# Ceruloplasmin (A8K5A4) in Homo sapiens

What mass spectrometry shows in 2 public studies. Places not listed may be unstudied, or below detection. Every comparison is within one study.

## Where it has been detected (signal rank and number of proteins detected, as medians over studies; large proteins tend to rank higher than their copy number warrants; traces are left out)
• craniopharyngioma  #220 of 5300 (1 study)
• gingival fibroblasts (Homo sapiens with Human alphaherpesvirus 1)  #760 of 5200 (1 study)

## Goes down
• human gingival fibroblasts cultured in vitro | HSV-1 infection 48 h vs 0 h | 3x (n=3)